# Tc00.1047053508981.30 (Glutaredoxin domain-containing protein), Trypanosoma cruzi

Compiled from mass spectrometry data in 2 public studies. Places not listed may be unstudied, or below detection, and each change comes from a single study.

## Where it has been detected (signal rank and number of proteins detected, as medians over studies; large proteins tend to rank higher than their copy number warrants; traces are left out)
- cultured cells — no. 930 of 1900 (1 study)
- epimastigotes — no. 2500 of 7500 (1 study)
- amastigotes — no. 3200 of 4700 (1 study)